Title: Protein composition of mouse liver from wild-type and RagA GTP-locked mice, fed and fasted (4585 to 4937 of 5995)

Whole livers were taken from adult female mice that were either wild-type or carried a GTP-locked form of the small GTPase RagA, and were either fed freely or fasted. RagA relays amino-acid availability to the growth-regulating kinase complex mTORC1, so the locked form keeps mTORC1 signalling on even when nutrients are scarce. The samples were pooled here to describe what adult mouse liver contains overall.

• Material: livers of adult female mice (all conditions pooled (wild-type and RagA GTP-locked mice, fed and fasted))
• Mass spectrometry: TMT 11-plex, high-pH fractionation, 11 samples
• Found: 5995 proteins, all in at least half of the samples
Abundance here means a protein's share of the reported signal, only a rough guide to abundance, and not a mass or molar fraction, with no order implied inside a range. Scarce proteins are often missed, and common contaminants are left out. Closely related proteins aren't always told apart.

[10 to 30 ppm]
• Aagab – Alpha- and gamma-adaptin-binding protein p34
• Aar2 – Protein AAR2 homolog
• Abhd10 – Palmitoyl-protein thioesterase ABHD10, mitochondrial
• Abracl – Costars family protein ABRACL
• Accs – 1-aminocyclopropane-1-carboxylate synthase-like protein 1
• Acot11 – Acyl-coenzyme A thioesterase 11
• Acp1 – Low molecular weight phosphotyrosine protein phosphatase
• Adarb1 – Double-stranded RNA-specific editase 1
• Adgrf5 – Adhesion G protein-coupled receptor F5
• Ahr – Aryl hydrocarbon receptor
• Akap8l – A-kinase anchor protein 8-like
• Akr1b8 – Aldose reductase-related protein 2
• Alg11 – GDP-Man:Man(3)GlcNAc(2)-PP-Dol alpha-1,2-mannosyltransferase
• Als2cl – ALS2 C-terminal-like protein
• Anapc2 – Anaphase-promoting complex subunit 2
• Anapc7 – Anaphase-promoting complex subunit 7
• Angel2 – Protein angel homolog 2
• Ano10 – Anoctamin-10
• Ap1s2 – AP-1 complex subunit sigma-2
• Ap4b1 – AP-4 complex subunit beta-1
• Apba3 – Amyloid-beta A4 precursor protein-binding family A member 3
• Apbb1ip – Amyloid beta A4 precursor protein-binding family B member 1-interacting protein
• Apc – Adenomatous polyposis coli protein
• Apoc4 – Apolipoprotein C-IV
• Arhgef40 – Rho guanine nucleotide exchange factor 40
• Arid1b – AT-rich interactive domain-containing protein 1B
• Arl2 – ADP-ribosylation factor-like protein 2
• Arl4a – ADP-ribosylation factor-like protein 4A
• Armc6 – Armadillo repeat-containing protein 6
• Arrb2 – Beta-arrestin-2
• Arsa – Arylsulfatase A
• Avl9 – Late secretory pathway protein AVL9 homolog
• B4galt1 – Beta-1,4-galactosyltransferase 1
• Bag2 – BAG family molecular chaperone regulator 2
• Bcar1 – Breast cancer anti-estrogen resistance protein 1
• Bmpr2 – Bone morphogenetic protein receptor type-2
• Bpifa2 – BPI fold-containing family A member 2
• Brd2 – Bromodomain-containing protein 2
• C9 – Complement component C9
• Ca5b – Carbonic anhydrase 5B, mitochondrial
• Calcoco1 – Calcium-binding and coiled-coil domain-containing protein 1
• Calcrl – Calcitonin gene-related peptide type 1 receptor
• Camk2g/Camk2b – Calcium/calmodulin-dependent protein kinase type II subunit gamma
• Capn7 – Calpain-7
• Carmil1 – F-actin-uncapping protein LRRC16A
• Casc3 – Protein CASC3
• Casp9 – Caspase-9
• Cbl – E3 ubiquitin-protein ligase CBL
• Ccdc50 – Coiled-coil domain-containing protein 50
• Cd5l – CD5 antigen-like
• Cdc42bpa – Serine/threonine-protein kinase MRCK alpha
• Cdkn1b – Cyclin-dependent kinase inhibitor 1B
• Cebpb – CCAAT/enhancer-binding protein beta
• Cela1 – Chymotrypsin-like elastase family member 1
• Cep170b – Centrosomal protein of 170 kDa protein B
• Cep350 – Centrosome-associated protein 350
• Cept1 – Choline/ethanolaminephosphotransferase 1
• Cfd – Complement factor D
• Cftr – Cystic fibrosis transmembrane conductance regulator
• Chchd2 – Coiled-coil-helix-coiled-coil-helix domain-containing protein 2
• Chd1 – Chromodomain-helicase-DNA-binding protein 1
• Chd2 – Chromodomain-helicase-DNA-binding protein 2
• Chmp1a – Charged multivesicular body protein 1a
• Cldn1 – Claudin-1
• Clec16a – Protein CLEC16A
• Clec1b – C-type lectin domain family 1 member B
• Cmtm4 – CKLF-like MARVEL transmembrane domain-containing protein 4
• Cnnm3 – Metal transporter CNNM3
• Cnpy4 – Protein canopy homolog 4
• Colec11 – Collectin-11
• Commd6 – COMM domain-containing protein 6
• Cpb2 – Carboxypeptidase B2
• Crbn – Protein cereblon
• Cuta – Protein CutA
• Cwc27 – Spliceosome-associated protein CWC27 homolog
• Cyba – Cytochrome b-245 light chain
• Cyp4f3 – Cytochrome P450 4F3
• Dalrd3 – DALR anticodon-binding domain-containing protein 3
• Dctn6 – Dynactin subunit 6
• Ddx56 – Probable ATP-dependent RNA helicase DDX56
• Dennd1a – DENN domain-containing protein 1A
• Depdc7 – DEP domain-containing protein 7
• Dhrs13 – Dehydrogenase/reductase SDR family member 13
• Dhrsx – Polyprenol dehydrogenase
• Dlg3 – Disks large homolog 3
• Dmac1 – Distal membrane-arm assembly complex protein 1
• Dmap1 – DNA methyltransferase 1-associated protein 1
• Dnaaf10 – Dynein axonemal assembly factor 10
• Dnajc12 – DnaJ homolog subfamily C member 12
• Dnajc16 – DnaJ homolog subfamily C member 16
• Dnajc22 – DnaJ homolog subfamily C member 22
• Dph5 – Diphthine methyl ester synthase
• Drap1 – Dr1-associated corepressor
• Dusp28 – Dual specificity phosphatase 28
• Dynll2 – Dynein light chain 2, cytoplasmic
• Eed – Polycomb protein EED
• Efemp1 – EGF-containing fibulin-like extracellular matrix protein 1
• Ehbp1l1 – EH domain-binding protein 1-like protein 1
• Eif1 – Eukaryotic translation initiation factor 1
• Entpd8 – Ectonucleoside triphosphate diphosphohydrolase 8
• Epm2a – Laforin
• Epn2 – Epsin-2
• Eps15l1 – Epidermal growth factor receptor substrate 15-like 1
• Erg28 – Ergosterol biosynthetic protein 28 homolog
• Ergic3 – Endoplasmic reticulum-Golgi intermediate compartment protein 3
• Evpl – Envoplakin
• F8a1 – 40-kDa huntingtin-associated protein
• Fabp7 – Fatty acid-binding protein, brain
• Fam120c – Constitutive coactivator of PPAR-gamma-like protein 2
• Fam169b – Protein FAM169B
• Fam20b – Glycosaminoglycan xylosylkinase
• Fam32a – Protein FAM32A
• Fastkd5 – FAST kinase domain-containing protein 5, mitochondrial
• Fcer1g – High affinity immunoglobulin epsilon receptor subunit gamma
• Fcgrt – IgG receptor FcRn large subunit p51
• Fez2 – Fasciculation and elongation protein zeta-2
• Fibp – Acidic fibroblast growth factor intracellular-binding protein
• Fmc1 – Protein FMC1 homolog
• Foxo1/Foxo6 – Forkhead box protein O1
• Fuom – Fucose mutarotase
• Gab1 – GRB2-associated-binding protein 1
• Galnt4 – Polypeptide N-acetylgalactosaminyltransferase 4
• Gde1 – Glycerophosphodiester phosphodiesterase 1
• Gk2 – Glycerol kinase 2
• Gna12 – Guanine nucleotide-binding protein subunit alpha-12
• Gnl2 – Nucleolar GTP-binding protein 2
• Golga7 – Golgin subfamily A member 7
• Gpatch1 – G patch domain-containing protein 1
• Gsk3b – Glycogen synthase kinase-3 beta
• Gtf2e2 – General transcription factor IIE subunit 2
• Gtf2h2 – General transcription factor IIH subunit 2
• H3c2/H3c1 – Histone H3.2
• Hdgfl3 – Hepatoma-derived growth factor-related protein 3
• Hhex – Hematopoietically-expressed homeobox protein Hhex
• Hnrnpa3 – Heterogeneous nuclear ribonucleoprotein A3
• Hyal2 – Hyaluronidase-2
• Hycc1 – Hyccin
• Iap – IgE-binding protein
• Igkv12-41 – Immunoglobulin kappa chain variable 12-41
• Il16 – Pro-interleukin-16
• Ilrun – Protein ILRUN
• Ing4 – Inhibitor of growth protein 4
• Inpp5k – Inositol polyphosphate 5-phosphatase K
• Ints5 – Integrator complex subunit 5
• Ireb2 – Iron-responsive element-binding protein 2
• Irf2bpl – Probable E3 ubiquitin-protein ligase IRF2BPL
• Kank3 – KN motif and ankyrin repeat domain-containing protein 3
• Kctd10 – BTB/POZ domain-containing adapter for CUL3-mediated RhoA degradation protein 3
• Keap1 – Kelch-like ECH-associated protein 1
• Khdc4 – KH homology domain-containing protein 4
• Kmt2b – Histone-lysine N-methyltransferase 2B
• Kng1 – Kininogen-1
• Kpna2 – Importin subunit alpha-1
• Kpna4 – Importin subunit alpha-3
• Krr1 – KRR1 small subunit processome component homolog
• Lmbrd2 – G-protein coupled receptor-associated protein LMBRD2
• Loxl4 – Lysyl oxidase homolog 4
• Lpcat2 – Lysophosphatidylcholine acyltransferase 2
• Lrsam1 – E3 ubiquitin-protein ligase LRSAM1
• Lyrm4 – LYR motif-containing protein 4
• Macroh2a1 – Core histone macro-H2A.1
• Mafg/Mafk – Transcription factor MafG
• Map3k20 – Mitogen-activated protein kinase kinase kinase 20
• Map4k4 – Mitogen-activated protein kinase kinase kinase kinase 4
• Map4k5 – Mitogen-activated protein kinase kinase kinase kinase 5
• Mapda – N6-Methyl-AMP deaminase
• Marchf6 – E3 ubiquitin-protein ligase MARCHF6
• Mb – Myoglobin
• Mcm3 – DNA replication licensing factor MCM3
• Med14 – Mediator of RNA polymerase II transcription subunit 14
• Med24 – Mediator of RNA polymerase II transcription subunit 24
• Med4 – Mediator of RNA polymerase II transcription subunit 4
• Mien1 – Migration and invasion enhancer 1
• Mkrn2 – E3 ubiquitin-protein ligase makorin-2
• Mnat1 – CDK-activating kinase assembly factor MAT1
• Mpv17l – Mpv17-like protein
• Mre11 – Double-strand break repair protein MRE11
• Mreg – Melanoregulin
• Mrfap1 – MORF4 family-associated protein 1
• Mrpl10 – Large ribosomal subunit protein uL10m
• Mrpl14 – Large ribosomal subunit protein uL14m
• Mrpl54 – Large ribosomal subunit protein mL54
• Mrpl57 – Large ribosomal subunit protein mL63
• Mrps17 – Small ribosomal subunit protein uS17m
• Mrps18b – Small ribosomal subunit protein mS40
• Mrps2 – Small ribosomal subunit protein uS2m
• Mrps28 – Small ribosomal subunit protein bS1m
• Mrtfb – Myocardin-related transcription factor B
• mt-Nd2 – NADH-ubiquinone oxidoreductase chain 2
• Mtatp8 – ATP synthase F(0) complex subunit 8
• Mtmr12 – Myotubularin-related protein 12
• Mtmr9 – Myotubularin-related protein 9
• Myl9 – Myosin regulatory light polypeptide 9
• Myof – Myoferlin
• Naa20 – N-alpha-acetyltransferase 20
• Naaa – N-acylethanolamine-hydrolyzing acid amidase
• Ncor2 – Nuclear receptor corepressor 2
• Ndc1 – Nucleoporin NDC1
• Ndor1 – NADPH-dependent diflavin oxidoreductase 1
• Ndufab1 – Acyl carrier protein, mitochondrial
• Nedd1 – Protein NEDD1
• Nfib – Nuclear factor 1 B-type
• Nhsl3 – NHS-like protein 3
• Ninj1 – Ninjurin-1
• Noc2l – Nucleolar complex protein 2 homolog
• Nol6 – Nucleolar protein 6
• Nosip – Nitric oxide synthase-interacting protein
• Nsa2 – Ribosome biogenesis protein NSA2 homolog
• Nsd3 – Histone-lysine N-methyltransferase NSD3
• Ntpcr – Cancer-related nucleoside-triphosphatase homolog
• Nudt3 – Diphosphoinositol polyphosphate phosphohydrolase 1
• Ogfod3 – 2-oxoglutarate and iron-dependent oxygenase domain-containing protein 3
• Oxa1l – Mitochondrial inner membrane protein OXA1L
• P01671 – Ig kappa chain V-III region PC 7175
• Pafah1b3 – Platelet-activating factor acetylhydrolase IB subunit alpha1
• Paip2 – Polyadenylate-binding protein-interacting protein 2
• Papola – Poly(A) polymerase alpha
• Parg – Poly(ADP-ribose) glycohydrolase
• Pcp4l1 – Purkinje cell protein 4-like protein 1
• Pex12 – Peroxisome assembly protein 12
• Pglyrp2 – N-acetylmuramoyl-L-alanine amidase
• Pgm2l1 – Glucose 1,6-bisphosphate synthase
• Phospho2 – Pyridoxal phosphate phosphatase PHOSPHO2
• Pigo – GPI ethanolamine phosphate transferase 3, catalytic subunit
• Pih1d1 – PIH1 domain-containing protein 1
• Plxnc1 – Plexin-C1
• Pnkd – Probable thioesterase PNKD
• Podxl – Podocalyxin
• Pofut2 – GDP-fucose protein O-fucosyltransferase 2
• Ppcdc – Phosphopantothenoylcysteine decarboxylase
• Ppil1 – Peptidyl-prolyl cis-trans isomerase-like 1
• Ppp1cc – Serine/threonine-protein phosphatase PP1-gamma catalytic subunit
• Ppp1r3b – Protein phosphatase 1 regulatory subunit 3B
• Ppp4r1 – Serine/threonine-protein phosphatase 4 regulatory subunit 1
• Ppt2 – Lysosomal thioesterase PPT2
• Prkaca – cAMP-dependent protein kinase catalytic subunit alpha
• Prkci – Protein kinase C iota type
• Prkrip1 – PRKR-interacting protein 1
• Proz – Vitamin K-dependent protein Z
• Prpf4 – U4/U6 small nuclear ribonucleoprotein Prp4
• Psmd4 – 26S proteasome non-ATPase regulatory subunit 4
• Psmg3 – Proteasome assembly chaperone 3
• Pstpip2 – Proline-serine-threonine phosphatase-interacting protein 2
• Ptgis – Prostacyclin synthase
• Pttg1ip – Pituitary tumor-transforming gene 1 protein-interacting protein
• Pxdn – Peroxidasin homolog
• Pxk – PX domain-containing protein kinase-like protein
• Q80WR5 – UPF0688 protein C1orf174 homolog
• Q9CRC3 – UPF0235 protein C15orf40 homolog
• Rab27a – Ras-related protein Rab-27A
• Rab4a – Ras-related protein Rab-4A
• Rab8b – Ras-related protein Rab-8B
• Rabl3 – Rab-like protein 3
• Ranbp1 – Ran-specific GTPase-activating protein
• Rasgrp2 – RAS guanyl-releasing protein 2
• Rbm7 – RNA-binding protein 7
• Rcor1 – REST corepressor 1
• Rell1 – RELT-like protein 1
• Reps2 – RalBP1-associated Eps domain-containing protein 2
• Riok3 – Serine/threonine-protein kinase RIO3
• Rnaseh2a – Ribonuclease H2 subunit A
• Rnf10 – E3 ubiquitin-protein ligase RNF10
• Rnf121 – E3 ubiquitin ligase Rnf121
• Rnf141 – RING finger protein 141
• Rnf181 – E3 ubiquitin-protein ligase RNF181
• Rnf25 – E3 ubiquitin-protein ligase RNF25
• Rnf31 – E3 ubiquitin-protein ligase RNF31
• Rrp1 – Ribosomal RNA processing protein 1 homolog A
• Rrp9 – U3 small nucleolar RNA-interacting protein 2
• Rspry1 – RING finger and SPRY domain-containing protein 1
• Rsrp1 – Arginine/serine-rich protein 1
• Rtp4 – Receptor-transporting protein 4
• Saa4 – Serum amyloid A-4 protein
• Sc5d – Lathosterol oxidase
• Scamp4 – Secretory carrier-associated membrane protein 4
• Selenoh – Selenoprotein H
• Selenos – Selenoprotein S
• Senp3 – Sentrin-specific protease 3
• Serf2 – Small EDRK-rich factor 2
• Sh3d19 – SH3 domain-containing protein 19
• Slc12a4 – Solute carrier family 12 member 4
• Slc25a35 – Solute carrier family 25 member 35
• Slc44a2 – Choline transporter-like protein 2
• Slc6a13 – Sodium- and chloride-dependent GABA transporter 2
• Slc9a1 – Sodium/hydrogen exchanger 1
• Slx9 – Ribosome biogenesis protein SLX9 homolog
• Smg1 – Serine/threonine-protein kinase SMG1
• Smoc1 – SPARC-related modular calcium-binding protein 1
• Snrpe – Small nuclear ribonucleoprotein E
• Snu13 – NHP2-like protein 1
• Sox5/Sox6 – Transcription factor SOX-5
• Spg11 – Spatacsin
• Spg21 – Maspardin
• Sptlc1 – Serine palmitoyltransferase 1
• Srek1 – Splicing regulatory glutamine/lysine-rich protein 1
• Srpk1 – SRSF protein kinase 1
• Ssu72 – RNA polymerase II subunit A C-terminal domain phosphatase SSU72
• Stk11 – Serine/threonine-protein kinase STK11
• Stk16 – Serine/threonine-protein kinase 16
• Stx2 – Syntaxin-2
• Stx6 – Syntaxin-6
• Sumf2 – Inactive C-alpha-formylglycine-generating enzyme 2
• Sumo3 – Small ubiquitin-related modifier 3
• Syvn1 – E3 ubiquitin-protein ligase synoviolin
• Szrd1 – SUZ RNA-binding domain-containing
• Tada3 – Transcriptional adapter 3
• Taf10 – Transcription initiation factor TFIID subunit 10
• Tbc1d22a – TBC1 domain family member 22A
• Tbl1xr1 – F-box-like/WD repeat-containing protein TBL1XR1
• Tbx3/Tbx2 – T-box transcription factor TBX3
• Tdrd3 – Tudor domain-containing protein 3
• Tex10 – Testis-expressed protein 10
• Thoc3 – THO complex subunit 3
• Thoc6 – THO complex subunit 6 homolog
• Timm22 – Mitochondrial import inner membrane translocase subunit Tim22
• Tmbim6 – Bax inhibitor 1
• Tmem109 – Voltage-gated monoatomic cation channel TMEM109
• Tmem167a – Protein kish-A
• Tmem168 – Transmembrane protein 168
• Tmem209 – Transmembrane protein 209
• Tmem223 – Transmembrane protein 223
• Tmem30b – Cell cycle control protein 50B
• Tmem70 – Transmembrane protein 70, mitochondrial
• Tmem9b – Transmembrane protein 9B
• Tmsb10 – Thymosin beta-10
• Tpp2 – Tripeptidyl-peptidase 2
• Trim12a – Tripartite motif-containing protein 12A
• Trim47 – E3 ubiquitin-protein ligase TRIM47
• Trir – Telomerase RNA component interacting RNase
• Tsr2 – Pre-rRNA-processing protein TSR2 homolog
• Ttc1 – Tetratricopeptide repeat protein 1
• Ttc4 – Tetratricopeptide repeat protein 4
• Tut1 – Speckle targeted PIP5K1A-regulated poly(A) polymerase
• Ube2b – Ubiquitin-conjugating enzyme E2 B
• Ube2f – NEDD8-conjugating enzyme UBE2F
• Ube2v2 – Ubiquitin-conjugating enzyme E2 variant 2
• Ugt2a1/Ugt2a2 – UDP-glucuronosyltransferase 2A1
• Uhrf2 – E3 ubiquitin-protein ligase UHRF2
• Usp3 – Ubiquitin carboxyl-terminal hydrolase 3
• Utp18 – U3 small nucleolar RNA-associated protein 18 homolog
• Vav1 – Proto-oncogene vav
• Vps41 – Vacuolar protein sorting-associated protein 41 homolog
• Wdr3 – WD repeat-containing protein 3
• Wdr46 – WD repeat-containing protein 46
• Wdr55 – WD repeat-containing protein 55
• Wwox – WW domain-containing oxidoreductase
• Yif1a – Protein YIF1A
• Yod1 – Ubiquitin thioesterase OTU1
• Zhx1 – Zinc fingers and homeoboxes protein 1
• Zmat2 – Zinc finger matrin-type protein 2
• Znf326 – DBIRD complex subunit ZNF326
• Znf830 – Zinc finger protein 830
• Znrf2 – E3 ubiquitin-protein ligase ZNRF2